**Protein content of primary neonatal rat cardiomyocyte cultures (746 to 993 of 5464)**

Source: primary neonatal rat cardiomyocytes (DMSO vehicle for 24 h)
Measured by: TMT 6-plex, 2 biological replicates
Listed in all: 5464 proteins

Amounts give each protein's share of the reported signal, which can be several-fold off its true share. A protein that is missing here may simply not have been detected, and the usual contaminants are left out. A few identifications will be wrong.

746. Hnrnph2 – Heterogeneous nuclear ribonucleoprotein H2: 0.032%
747. LOC100910272 – D4A7R0_RAT Signal recognition particle subunit SRP72: 0.032%
748. Copg1 – Coatomer subunit gamma-1: 0.032%
749. Ddx3x – D4ADE8_RAT DEAD/H (Asp-Glu-Ala-Asp/His) box polypeptide 3, X-linked: 0.032%
750. Sf3b1 – G3V7T6_RAT Protein Sf3b1: 0.032%
751. Clic4 – G3V8C4_RAT Chloride intracellular channel 4, isoform CRA_b: 0.032%
752. Prrc2a – Protein PRRC2A: 0.032%
753. Sugt1 – Protein SGT1 homolog: 0.032%
754. Aldh18a1 – D3ZIE9_RAT Protein Aldh18a1: 0.032%
755. Gpd2 – Glycerol-3-phosphate dehydrogenase, mitochondrial: 0.032%
756. Rps21 – Small ribosomal subunit protein eS21: 0.032%
757. Xpo1 – Exportin-1: 0.032%
758. Tmed10 – Transmembrane emp24 domain-containing protein 10: 0.031%
759. Ap2a1 – D3ZUY8_RAT Adaptor protein complex AP-2, alpha 1 subunit (Predicted): 0.031%
760. Efhd2 – EF-hand domain-containing protein D2: 0.031%
761. Mprip – G3V9F3_RAT Myosin phosphatase Rho-interacting protein: 0.031%
762. Ap2a2 – AP-2 complex subunit alpha-2: 0.031%
763. Eif4a1 – Q6P3V8_RAT Eukaryotic translation initiation factor 4A1: 0.031%
764. Strap – Serine-threonine kinase receptor-associated protein: 0.031%
765. Rpl9 – Large ribosomal subunit protein uL6: 0.031%
766. Tuba4a – Tubulin alpha-4A chain: 0.031%
767. Purb – Transcriptional regulator protein Pur-beta: 0.031%
768. Glo1 – Lactoylglutathione lyase: 0.031%
769. Tubb6 – Q4QQV0_RAT Protein Tubb6: 0.031%
770. Snx1 – Sorting nexin-1: 0.031%
771. Rpl28 – Q642E2_RAT Protein LOC100362069: 0.031%
772. Rpl30 – Large ribosomal subunit protein eL30: 0.031%
773. RGD1309926 – D3ZAF9_RAT Protein RGD1309926: 0.031%
774. Cad – D4A8A0_RAT DNA fragmentation factor subunit beta: 0.031%
775. Khdrbs1 – KH domain-containing, RNA-binding, signal transduction-associated protein 1: 0.031%
776. Cyb5r3 – NADH-cytochrome b5 reductase 3: 0.031%
777. Prdx5 – Peroxiredoxin-5, mitochondrial: 0.031%
778. Uba2 – F1LS72_RAT Protein Uba2: 0.031%
779. Pbxip1 – Pre-B-cell leukemia transcription factor-interacting protein 1: 0.031%
780. Bcat2 – Branched-chain-amino-acid aminotransferase, mitochondrial: 0.031%
781. Cul1 – B1WBY1_RAT Cul1 protein: 0.031%
782. Sptbn2 – Spectrin beta chain, non-erythrocytic 2: 0.031%
783. Fus – Q5PQK2_RAT Fusion, derived from t(1216) malignant liposarcoma (Human): 0.031%
784. Slc25a20 – Mitochondrial carnitine/acylcarnitine carrier protein: 0.031%
785. Parp14 – F1LZ05_RAT Protein Parp14: 0.03%
786. Ptgis – Prostacyclin synthase: 0.03%
787. Rplp2 – Large ribosomal subunit protein P2: 0.03%
788. Myl6 – Myosin light polypeptide 6: 0.03%
789. Ddx17 – RNA helicase: 0.03%
790. Cnn3 – Calponin-3: 0.03%
791. Me1 – NADP-dependent malic enzyme: 0.03%
792. Tjp2 – Q3ZB99_RAT Protein Tjp2: 0.03%
793. Cand2 – Cullin-associated NEDD8-dissociated protein 2: 0.03%
794. Osbp – D4A9D8_RAT Oxysterol-binding protein: 0.03%
795. Fyco1 – D3Z9D2_RAT FYVE and coiled-coil domain containing 1 (Predicted): 0.03%
796. Ndufa9 – NADH dehydrogenase [ubiquinone] 1 alpha subcomplex subunit 9, mitochondrial: 0.03%
797. Itga5 – D4ACU9_RAT Protein Itga5: 0.03%
798. Anp32a – M0R9D0_RAT Acidic leucine-rich nuclear phosphoprotein 32 family member A: 0.03%
799. Clasp1 – F1LNR0_RAT Uncharacterized protein: 0.03%
800. Akap12 – A-kinase anchor protein 12: 0.03%
801. Rangap1 – F1MAA5_RAT Protein Rangap1: 0.03%
802. Hcfc1 – Host cell factor 1: 0.03%
803. Synpo2l – D3ZZ68_RAT Protein Synpo2l: 0.03%
804. Chd4 – E9PU01_RAT Protein Chd4: 0.03%
805. Dnajc13 – D3ZN27_RAT Protein Dnajc13: 0.03%
806. Plod3 – Multifunctional procollagen lysine hydroxylase and glycosyltransferase LH3: 0.03%
807. Atp1a3 – Sodium/potassium-transporting ATPase subunit alpha-3: 0.03%
808. Cpt1b – Carnitine O-palmitoyltransferase 1, muscle isoform: 0.03%
809. Wnk1 – Serine/threonine-protein kinase WNK1: 0.03%
810. Anxa4 – Q5U362_RAT Annexin: 0.03%
811. Rps18 – Small ribosomal subunit protein uS13: 0.03%
812. Myef2 – D4AEI5_RAT Protein Myef2: 0.03%
813. Nap1l4 – Nucleosome assembly protein 1-like 4: 0.03%
814. Eci1 – Enoyl-CoA delta isomerase 1, mitochondrial: 0.03%
815. Ap2b1 – AP-2 complex subunit beta: 0.03%
816. Strn3 – Striatin-3: 0.029%
817. Hist3h2bb – M0RBQ5_RAT Histone H2B: 0.029%
818. Eif5b – Eukaryotic translation initiation factor 5B: 0.029%
819. Ube2m – D3ZNQ6_RAT Protein Ube2m: 0.029%
820. Cox5a – Cytochrome c oxidase subunit 5A, mitochondrial: 0.029%
821. Nucb1 – Nucleobindin-1: 0.029%
822. Hdac6 – D3ZVD8_RAT Protein Hdac6: 0.029%
823. Rpl17 – Large ribosomal subunit protein uL22: 0.029%
824. Anxa11 – Q5XI77_RAT Annexin: 0.029%
825. Acaca – Acetyl-CoA carboxylase 1: 0.029%
826. P56571 – ES1 protein homolog, mitochondrial: 0.029%
827. Hexb – Beta-hexosaminidase subunit beta: 0.029%
828. Ctps1 – B1WC02_RAT CTP synthase: 0.029%
829. Lamc2 – F1LRH4_RAT Protein Lamc2: 0.029%
830. Nid2 – Nidogen-2: 0.029%
831. Atp6v1e1 – G3V7L8_RAT ATPase, H+ transporting, V1 subunit E isoform 1, isoform CRA_a: 0.029%
832. Rnh1 – Ribonuclease inhibitor: 0.029%
833. Ranbp1 – D4A2G9_RAT Protein Ranbp1: 0.029%
834. Raph1 – D4ADX8_RAT Protein Raph1: 0.029%
835. Fkbp1a – Peptidyl-prolyl cis-trans isomerase FKBP1A: 0.029%
836. Adh5 – Alcohol dehydrogenase class-3: 0.029%
837. Mybbp1a – Myb-binding protein 1A: 0.029%
838. Arpc5 – Actin-related protein 2/3 complex subunit 5: 0.029%
839. Mapre1 – Microtubule-associated protein RP/EB family member 1: 0.029%
840. Nup93 – Nuclear pore complex protein Nup93: 0.029%
841. Glrx3 – Glutaredoxin-3: 0.029%
842. Fuca1 – Tissue alpha-L-fucosidase: 0.029%
843. Ppp1r7 – Protein phosphatase 1 regulatory subunit 7: 0.029%
844. Acbd3 – G3V6E4_RAT Acyl-Coenzyme A binding domain containing 3: 0.029%
845. Tcerg1 – D3ZTL0_RAT Protein Tcerg1: 0.029%
846. Dusp27 – D3ZRM0_RAT Protein Dusp27: 0.029%
847. Itga7 – Integrin alpha-7: 0.028%
848. E9PT39 – E9PT39_RAT Uncharacterized protein: 0.028%
849. Fat1 – G3V9W9_RAT Protein Fat1: 0.028%
850. Lmod2 – Leiomodin-2: 0.028%
851. Atp5if1 – ATPase inhibitor, mitochondrial: 0.028%
852. Hnrnpr – Q566E4_RAT Heterogeneous nuclear ribonucleoprotein R: 0.028%
853. Prdx2 – Peroxiredoxin-2: 0.028%
854. Trip11 – D4ABD7_RAT Protein Trip11: 0.028%
855. Ndufs4 – NADH dehydrogenase [ubiquinone] iron-sulfur protein 4, mitochondrial: 0.028%
856. Fscn1 – Fascin: 0.028%
857. Nans – B1WC26_RAT N-acetylneuraminic acid synthase: 0.028%
858. Lap3 – Cytosol aminopeptidase: 0.028%
859. Uba6 – D4A8H3_RAT Protein Uba6: 0.028%
860. Rpl12 – Large ribosomal subunit protein uL11: 0.028%
861. Bpnt1 – 3'(2'),5'-bisphosphate nucleotidase 1: 0.028%
862. Lama4 – F1LTF8_RAT Protein Lama4: 0.028%
863. Atp6v0a1 – V-type proton ATPase 116 kDa subunit a 1: 0.028%
864. H1-0 – Histone H1.0: 0.028%
865. Rpl18a – Large ribosomal subunit protein eL20: 0.028%
866. Sf3a1 – D3ZQM0_RAT Protein Sf3a1: 0.028%
867. Tmpo – Lamina-associated polypeptide 2, isoform beta: 0.028%
868. Rpl15 – Large ribosomal subunit protein eL15: 0.028%
869. Emilin1 – D3Z9E1_RAT Elastin microfibril interfacer 1 (Predicted), isoform CRA_b: 0.028%
870. Myl7 – F1M7K3_RAT Myosin, light polypeptide 7, regulatory (Predicted), isoform CRA_a: 0.028%
871. Ttn – Titin: 0.028%
872. Bcam – Basal cell adhesion molecule: 0.028%
873. Rpl21 – Q6PDW2_RAT Protein LOC100361103: 0.028%
874. Pgm3 – D3ZFX4_RAT Phosphoglucomutase 3 (Predicted), isoform CRA_a: 0.028%
875. Myo1b – Unconventional myosin-Ib: 0.028%
876. Srrm2 – F1LRJ2_RAT Protein Srrm2: 0.028%
877. Bsg – Basigin: 0.028%
878. Jph2 – Junctophilin-2: 0.028%
879. Puf60 – Poly(U)-binding-splicing factor PUF60: 0.028%
880. Clic1 – Chloride intracellular channel protein 1: 0.028%
881. Rps12 – Q6PDW1_RAT 40S ribosomal protein S12: 0.028%
882. Nckap1 – Nck-associated protein 1: 0.028%
883. Arhgap35 – Rho GTPase-activating protein 35: 0.028%
884. Rnf213 – F1M0R1_RAT Protein Rnf213: 0.027%
885. Atp6v1c1 – V-type proton ATPase subunit C 1: 0.027%
886. Epb41l3 – G3V874_RAT Erythrocyte protein band 4.1-like 3, isoform CRA_b: 0.027%
887. H1-1 – Histone H1.1: 0.027%
888. Fbln2 – F1LS57_RAT Fibulin 2, isoform CRA_b: 0.027%
889. Adk – Adenosine kinase: 0.027%
890. Cisd1 – CDGSH iron-sulfur domain-containing protein 1: 0.027%
891. Pmpcb – Mitochondrial-processing peptidase subunit beta: 0.027%
892. Eif3d – Eukaryotic translation initiation factor 3 subunit D: 0.027%
893. Cacna2d1 – D3ZKP9_RAT Voltage-dependent calcium channel subunit alpha-2/delta-1: 0.027%
894. Enpep – Glutamyl aminopeptidase: 0.027%
895. LOC100910710 – F1LXA0_RAT NADH dehydrogenase (Ubiquinone) 1 alpha subcomplex, 12 (Predicted), isoform CRA_b: 0.027%
896. Gpd1 – Glycerol-3-phosphate dehydrogenase [NAD(+)], cytoplasmic: 0.027%
897. D4A4G0 – D4A4G0_RAT Uncharacterized protein: 0.027%
898. Esyt1 – Extended synaptotagmin-1: 0.027%
899. Mical2 – [F-actin]-monooxygenase MICAL2: 0.027%
900. Cul5 – Cullin-5: 0.027%
901. Adsl – D3ZW08_RAT Adenylosuccinate lyase (Predicted): 0.027%
902. Hdgf – Hepatoma-derived growth factor: 0.027%
903. Rps15a – Small ribosomal subunit protein uS8: 0.027%
904. Snta1 – B5DFL0_RAT Protein Snta1: 0.027%
905. Apobec2 – B4F789_RAT Apolipoprotein B editing complex 2 (Predicted), isoform CRA_a: 0.027%
906. Nt5e – 5'-nucleotidase: 0.027%
907. Crym – Ketimine reductase mu-crystallin: 0.027%
908. Rpl18 – Large ribosomal subunit protein eL18: 0.027%
909. Rbbp7 – Histone-binding protein RBBP7: 0.027%
910. Eif4h – Eukaryotic translation initiation factor 4H: 0.026%
911. Ndufs3 – D3ZG43_RAT NADH dehydrogenase (Ubiquinone) Fe-S protein 3 (Predicted), isoform CRA_c: 0.026%
912. Ola1 – Obg-like ATPase 1: 0.026%
913. Ak2 – Adenylate kinase 2, mitochondrial: 0.026%
914. Tpm2 – Tropomyosin beta chain: 0.026%
915. Hnrnpdl – Heterogeneous nuclear ribonucleoprotein D-like: 0.026%
916. Dbt – B2GV15_RAT Dihydrolipoamide branched chain transacylase E2: 0.026%
917. Ehbp1l1 – D4A539_RAT Protein Ehbp1l1: 0.026%
918. Crk – Adapter molecule crk: 0.026%
919. Septin9 – Septin-9: 0.026%
920. Hmgn5 – High mobility group nucleosome-binding domain-containing protein 5: 0.026%
921. Golga2 – Golgin subfamily A member 2: 0.026%
922. Pak2 – Serine/threonine-protein kinase PAK 2: 0.026%
923. Top1 – DNA topoisomerase 1: 0.026%
924. Ikbkap – F1LP76_RAT Elongator complex protein 1: 0.026%
925. Rnpep – Aminopeptidase B: 0.026%
926. Tubb4b – Tubulin beta-4B chain: 0.026%
927. Cox6b1 – D3ZD09_RAT Cytochrome c oxidase subunit 6B1: 0.026%
928. Golga3 – D3ZLD5_RAT Protein Golga3: 0.026%
929. Acot9 – Q5U2X8_RAT Acyl-CoA thioesterase 9: 0.026%
930. Sec23ip – G3V8Q8_RAT Protein Sec23ip: 0.026%
931. Pnp – Purine nucleoside phosphorylase: 0.026%
932. Ahsa1 – B0BN63_RAT LOC681996 protein: 0.026%
933. LOC683884 – D3ZF13_RAT Acyl carrier protein: 0.026%
934. Col1a2 – Collagen alpha-2(I) chain: 0.026%
935. Mb – Myoglobin: 0.026%
936. Trim25 – D4A9N5_RAT Protein Trim25: 0.026%
937. Krt18 – Keratin, type I cytoskeletal 18: 0.026%
938. Sec24c – B5DEG8_RAT LOC685144 protein: 0.026%
939. Hip1r – F1LML7_RAT Protein Hip1r: 0.026%
940. Sec13 – Protein SEC13 homolog: 0.026%
941. Mccc1 – Methylcrotonoyl-CoA carboxylase subunit alpha, mitochondrial: 0.026%
942. Sqrdl – B0BMT9_RAT Protein Sqrdl: 0.026%
943. Eif4e – Eukaryotic translation initiation factor 4E: 0.026%
944. Adss – D4AEP0_RAT Adenylosuccinate synthetase isozyme 2: 0.026%
945. Top2a – F1M7A0_RAT DNA topoisomerase 2: 0.026%
946. Rpl35a – Large ribosomal subunit protein eL33: 0.026%
947. Gstp1 – Glutathione S-transferase P: 0.026%
948. Psmb1 – Proteasome subunit beta type-1: 0.026%
949. Nhlrc2 – D3ZLM5_RAT NHL repeat containing 2 (Predicted): 0.026%
950. Rab6a – Ras-related protein Rab-6A: 0.026%
951. Cdv3 – Protein CDV3 homolog: 0.025%
952. Ppm1a – Protein phosphatase 1A: 0.025%
953. Rps27a – Ubiquitin-ribosomal protein eS31 fusion protein: 0.025%
954. Nolc1 – Nucleolar and coiled-body phosphoprotein 1: 0.025%
955. LOC100912599 – D3ZCZ9_RAT Protein LOC100912599: 0.025%
956. Gnb1 – Guanine nucleotide-binding protein G(I)/G(S)/G(T) subunit beta-1: 0.025%
957. Qdpr – Dihydropteridine reductase: 0.025%
958. Hsdl2 – Hydroxysteroid dehydrogenase-like protein 2: 0.025%
959. Sae1 – SUMO-activating enzyme subunit 1: 0.025%
960. Smc1a – Structural maintenance of chromosomes protein 1A: 0.025%
961. Erap1 – Endoplasmic reticulum aminopeptidase 1: 0.025%
962. Acin1 – E9PST5_RAT Protein Acin1: 0.025%
963. Rab13 – Ras-related protein Rab-13: 0.025%
964. Sart3 – D3ZAS8_RAT Protein Sart3: 0.025%
965. Psmd5 – G3V8G2_RAT Proteasome (Prosome, macropain) 26S subunit, non-ATPase, 5 (Predicted), isoform CRA_a: 0.025%
966. Stub1 – E3 ubiquitin-protein ligase CHIP: 0.025%
967. Ptgr1 – Prostaglandin reductase 1: 0.025%
968. Ipo9 – D4A857_RAT Importin 9 (Predicted): 0.025%
969. Srp54 – Signal recognition particle subunit SRP54: 0.025%
970. Cyfip1 – D4A8H8_RAT Cytoplasmic FMR1 interacting protein 1 (Predicted): 0.025%
971. Clpb – Mitochondrial disaggregase: 0.025%
972. Ube2n – Ubiquitin-conjugating enzyme E2 N: 0.025%
973. Dbi – Acyl-CoA-binding protein: 0.025%
974. Fdps – Farnesyl pyrophosphate synthase: 0.025%
975. Ppp5c – Serine/threonine-protein phosphatase 5: 0.025%
976. Parp3 – Q5U2U3_RAT Poly (ADP-ribose) polymerase family, member 3: 0.025%
977. Rpl34 – B2RZD4_RAT 60S ribosomal protein L34: 0.025%
978. C1qbp – Complement component 1 Q subcomponent-binding protein, mitochondrial: 0.025%
979. P3h1 – Prolyl 3-hydroxylase 1: 0.025%
980. Lcp1 – Q5XI38_RAT Lymphocyte cytosolic protein 1: 0.025%
981. Prpf40a – D3ZJ92_RAT Pre-mRNA processing factor 40 homolog A (Yeast) (Predicted): 0.025%
982. Clip1 – F1MAH8_RAT Protein Clip1: 0.025%
983. Ap1m1 – AP-1 complex subunit mu-1: 0.025%
984. Asl – Argininosuccinate lyase: 0.025%
985. Col18a1 – F1LR02_RAT Procollagen, type XVIII, alpha 1, isoform CRA_a: 0.025%
986. Krt8 – Keratin, type II cytoskeletal 8: 0.025%
987. Atp5pb – ATP synthase peripheral stalk subunit b, mitochondrial: 0.024%
988. Eif3e – Eukaryotic translation initiation factor 3 subunit E: 0.024%
989. Tm9sf3 – D3ZUD8_RAT Protein Tm9sf3: 0.024%
990. Rps6ka3 – D3Z8E0_RAT Ribosomal protein S6 kinase: 0.024%
991. Rbm39 – Q5BJP4_RAT Protein LOC100363776: 0.024%
992. Supt16h – D4A4J0_RAT Protein Supt16h: 0.024%
993. Gaa – Lysosomal alpha-glucosidase: 0.024%